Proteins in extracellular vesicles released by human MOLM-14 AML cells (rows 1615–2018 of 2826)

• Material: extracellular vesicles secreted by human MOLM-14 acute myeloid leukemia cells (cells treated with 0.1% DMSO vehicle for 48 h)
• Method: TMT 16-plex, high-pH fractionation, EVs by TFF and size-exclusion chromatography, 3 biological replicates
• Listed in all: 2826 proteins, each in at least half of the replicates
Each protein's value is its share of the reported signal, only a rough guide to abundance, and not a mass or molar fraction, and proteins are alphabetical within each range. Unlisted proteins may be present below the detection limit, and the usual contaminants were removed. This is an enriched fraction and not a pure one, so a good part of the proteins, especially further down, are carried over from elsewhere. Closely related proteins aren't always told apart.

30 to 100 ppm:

• AASDHPPT
• ABR
• ABRACL
• ABRAXAS2
• ACADVL
• ACAP1
• ACAT1
• ACBD3
• ACO2
• ACOT7
• ACTL6A
• ADAM15
• ADGRE2
• ADRM1
• AGL
• AGTRAP
• AIFM1
• AIMP1
• ALAD
• ALDH1A1
• ALDH3B1
• AMPD2
• ANAPC7
• ANKLE1
• ANP32E
• APMAP
• ARL1
• ARL2
• ARRB2
• ASF1A
• ATG3
• ATXN2L
• BCCIP
• BLVRA
• BLVRB
• BPNT2
• BRCC3
• C1QTNF3
• C8orf33
• CALHM2
• CAPN7
• CBLB
• CC2D1A
• CC2D1B
• CCDC168
• CCDC25
• CCDC50
• CCNY
• CCNYL1
• CD180
• CD276
• CD300A
• CD302
• CD93
• CHST14
• CHST3
• CIAO1
• CLINT1
• COASY
• COPE
• COPS3
• COPS4
• COPS8
• COPZ1
• CSTF3
• CTSG
• CTSZ
• CXCR2
• CYB5B
• CYP51A1
• DAGLB
• DAPK3
• DBR1
• DCTN2
• DCTN4
• DCUN1D1
• DECR1
• DIAPH2
• DIAPH3
• DIS3
• DNAJC3
• DNAJC8
• DNASE1L1
• DOK1
• DRG2
• ECE1
• EIF1B/EIF1
• EIF2B3
• EIF2B4
• ELP1
• ELP2
• EMG1
• ENOPH1
• EPB41
• EPHB2
• ERLIN1
• ETFB
• EXOSC7
• EXT2
• FAF1
• FAH
• FAM120A
• FAM3C
• FAM91A1
• FAM98A/FAM98B
• FAS
• FAT4
• FBLN5
• FBP1
• FBXL20
• FERMT2
• FES
• FKBP5
• FKBP9
• FLVCR2
• FMOD
• FYN
• FZD2
• GAK
• GALNT2
• GALNT7
• GCLC
• GFUS
• GLG1
• GLMN
• GLUD1/GLUD2
• GMDS
• GMPPA
• GMPPB
• GMPR2
• GNA15
• GNE
• GNL1
• GRHPR
• GRWD1
• GYS1
• HDAC2
• HEXB
• HGD
• HGS
• HINT1
• HM13
• HNRNPUL1
• HSPA14
• HSPE1
• ICAM2
• IDH2
• IKBKB
• IKBKG
• ITCH
• ITGB7
• JAK2
• KDM1A
• KIF2C
• LACTB2
• LAMP5
• LBR
• LGALSL
• LMBRD1
• LPXN
• LRPPRC
• LRRC47
• LSM6
• LUC7L3
• LYPLA2
• LYPLAL1
• MAD2L1
• MAN2A2
• MAN2B1
• MAP3K20
• MATR3
• MCTS1
• MEAK7
• MGAT1
• MICAL3
• MOB4
• MOGS
• MSRA
• MYCBP2
• MYLK
• MYOC
• NAA10
• NAE1
• NAT10
• NBEAL2
• NCS1
• NEDD8
• NEK9
• NF2
• NFKB1
• NHLRC2
• NIPBL
• NLE1
• NLN
• NMI
• NOTCH3
• NRDC
• NRXN1
• NSFL1C
• NUDT3
• NUP214
• NUP50
• OLFML3
• P4HA1
• PAAF1
• PALM2AKAP2
• PARP4
• PBDC1
• PCDH12
• PCDHGC3
• PDCL3
• PDE5A
• PDPK1/PDPK2P
• PDS5B
• PDXK
• PFDN2
• PGGT1B
• PI4K2A
• PIK3R4
• PLAU
• PLD3
• PML
• PMVK
• PNPO
• POLE3
• POLR1C
• PPA2
• PPAT
• PPME1
• PPP6C
• PRG4
• PRKAG1
• PSD4
• PSMB10
• PSMB5
• PSME3
• PSMG1
• PSPC1
• PSPH
• PTGR1
• PTK7
• PTPA
• PTPRS
• PUS1
• PYCARD
• QNG1
• RAB23
• RAB24
• RAB32
• RAB3GAP1
• RAB3GAP2
• RAB44
• RAB7B
• RABGGTA
• RABL6
• RANBP2
• RAP2A
• RASA1
• RBBP7
• RBP1
• RECQL
• REEP5
• RELL1
• RGS14
• RHBDF2
• RHOC
• RIC8A
• RNASEL
• RO60
• RPIA
• RPL37
• RPLP2
• RPS15
• RPS6KA3
• RRAGC/RRAGD
• RSPRY1
• SACM1L
• SCAND3
• SCYL2
• SEC11A
• SEC22B
• SEC23IP
• SEC24D
• SEH1L
• SEMA7A
• SF3B2
• SFT2D2
• SGTA
• SHMT2
• SHOC2
• SLC12A6
• SLC12A9
• SLC20A1
• SLC43A1
• SLC44A2
• SLC4A7
• SLC5A6
• SMU1
• SNF8
• SNRPA1
• SNRPE
• SNRPG/SNRPGP15
• SPRYD7
• SREBF2/SREBF1
• SRSF10
• SRSF5
• SRSF9
• SSR4
• STAG2
• STAT5B
• STAT6
• STX7
• SUSD1
• TAF15
• TAGLN
• TBC1D10A
• TBC1D15
• TBCD
• TECR
• TESC
• TK1
• TM9SF4
• TMC8
• TMED9
• TMEM50B
• TMEM87A
• TMOD3
• TMSB4X/TMSB10
• TMT1B
• TNFAIP3
• TRAP1
• TRAPPC3
• TRAPPC4
• TRAPPC5
• TRAPPC8
• TRIM26
• TRIP11
• TRIP12
• TTN
• TUBGCP2
• TXNDC17
• TXNDC5
• TYRO3
• UAP1
• UBA3
• UBAP2L
• UBLCP1
• UFL1
• UPF2
• UQCRC2
• VAMP3/VAMP2
• VCAM1
• VDAC2
• VPS16
• VPS26B
• VPS37B
• VPS4A
• VTI1A
• VWF
• WDR37
• WDR48
• XPR1
• XRN2
• ZC3H15
• ZC3HAV1L
• ZPR1

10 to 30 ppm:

• ATP9B
• BOLA2
• CCDC93
• CD74
• CLNS1A
• DLAT
• DYNLRB1/DYNLRB2
• EXOC7
• FHOD1
• FNTA
• GAS7
• GPX3
• GSK3B
• HMBS
• HMCN1
• HSPBP1
• IFI35
• LRRC40
• LTBP4
• MCMBP
• MEMO1
• MTMR10
• MYG1
• MYO1E
• NIT1
• NRP1
• NT5C2
• OTULIN
• PKP1
• PTPRM
• RNF213
• RTN2
• STXBP5
• TG
• TPP1
• TRIM38
• TYMS
• ZYX